== RRC1 (Protein RRC1), Arabidopsis thaliana ==

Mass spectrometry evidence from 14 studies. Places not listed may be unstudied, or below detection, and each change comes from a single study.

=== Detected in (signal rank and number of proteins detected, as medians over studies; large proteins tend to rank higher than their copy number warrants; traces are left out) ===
  whole plant: #3700 of 10000 (1 study)
  root: #3800 of 7100 (4 studies, 2600 to 4200)
  seedling: #3500 of 5800 (1 study)
  cultured cells: #3300 of 5100 (2 studies, 2400 to 4300)
  seed: #4400 of 7800 (1 study)

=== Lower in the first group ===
  Arabidopsis thaliana cell suspension cultures | light-grown vs dark-grown | quantified only in dark (n=4)

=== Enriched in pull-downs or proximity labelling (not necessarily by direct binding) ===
  streptavidin pull-downs from 5-day-old Arabidopsis thaliana seedlings | nuclear TurboID-YFP-NLS vs wild type, both with 50 µM biotin for 3 h | 2.8× (n=3)
  streptavidin pull-downs from biotin-treated 7-day-old Arabidopsis thaliana seedlings | GBPL3-TurboID-3HA pull-down vs wild-type control pull-down | quantified only in GBPL3 bait (n=2)
  streptavidin pull-downs from 10-day-old Arabidopsis thaliana seedlings | ACINUS-TurboID vs TurboID-YFP control | 7.3× (n=3)
  streptavidin pull-downs from 10-day-old Arabidopsis thaliana seedlings | PININ-TurboID vs TurboID-YFP control | 12× (n=3)
  streptavidin pull-downs from 10-day-old Arabidopsis thaliana seedlings | SR45-TurboID vs TurboID-YFP control | 17× (n=3)
  streptavidin pull-downs from biotin-treated Arabidopsis thaliana seedlings expressing TurboID fusions | RSB-TurboID pull-down vs YFP-TurboID control | 5.5× (n=3)